Title: At3g15980, Coatomer subunit beta'-3, Arabidopsis thaliana [Q8L828]

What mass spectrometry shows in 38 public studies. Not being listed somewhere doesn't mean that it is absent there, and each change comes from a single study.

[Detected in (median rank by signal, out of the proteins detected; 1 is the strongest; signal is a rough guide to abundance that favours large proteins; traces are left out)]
  cell suspension culture — rank 240 of 4800 (1 study)
  leaf epidermis (Arabidopsis thaliana with Fusarium graminearum) — rank 700 of 3600 (1 study)
  root — rank 1000 of 6600 (5 studies, 310 to 4700)
  rosette — rank 1000 of 4600 (2 studies, 890 to 1100)
  seedling — rank 1100 of 4500 (12 studies, middle half 860 to 1900)
  mature pollen — rank 1100 of 3700 (1 study)
  cultured cells — rank 1300 of 3500 (3 studies, 730 to 1900)
  leaf epidermis — rank 1300 of 3700 (1 study)
  embryo — rank 1100 of 1900 (1 study)
  shoot — rank 2200 of 5200 (4 studies, 720 to 2500)
  whole plant — rank 2200 of 4800 (4 studies, 1800 to 6400)
  seed — rank 4400 of 7800 (1 study)

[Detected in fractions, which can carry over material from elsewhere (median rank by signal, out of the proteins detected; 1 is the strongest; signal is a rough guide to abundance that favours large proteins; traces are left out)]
  cell suspension culture, soluble fraction — rank 510 of 6000 (1 study)
  chloroplasts — rank 680 of 3700 (1 study)
  leaf, membranes — rank 750 of 2600 (1 study)

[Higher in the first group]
  leaves of 28-day-old Arabidopsis thaliana plants; pNHP1 line vs wild type: 1.6x (n=3)
  leaves of 28-day-old Arabidopsis thaliana plants; pNHP2 line vs wild type: 1.7x (n=3)
  seedlings of Arabidopsis thaliana Col-0; 150 mM NaCl for 2 days vs untreated, in Col-0: 2.1x (n=3)
  Arabidopsis thaliana plants; nitrogen starvation vs control with nitrogen, in atg5 knockout: 1.9x (n=4)
  Arabidopsis thaliana plants; nitrogen starvation vs control with nitrogen, in atg7 knockout: 3x (n=4)
  Arabidopsis thaliana plants; nitrogen starvation vs control with nitrogen, in atg8 nine-gene mutant: 5.5x (n=4)

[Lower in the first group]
  whole seedlings of Arabidopsis thaliana Col-0 grown 3 days in the dark; 72 h white light vs 0 h (etiolated): 2.9x (n=3)
  shoots of Arabidopsis thaliana seedlings; 48 h phosphate resupply vs continued phosphate starvation: 1.5x (n=4)

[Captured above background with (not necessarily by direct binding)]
  anti-GFP pull-downs from rosettes of 5-week-old Arabidopsis thaliana Col-0 plants; FER-GFP pull-down vs Lti6b-GFP pull-down, both Silwet mock treated: 2.1x (n=4)
  shoots of 3-week-old Arabidopsis thaliana seedlings; 5PCP-InsP5 bead pull-down vs control beads: 2.5x (n=2)

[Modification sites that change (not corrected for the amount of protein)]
  K659 ubiquitination (K-ε-GG) (Q8L828): 10-day-old Arabidopsis thaliana seedlings; dexamethasone (10 µM, 6 h, VND7 induction) vs mock, in VND7-VP16-GR line: quantified only in VND7 mock (n=4)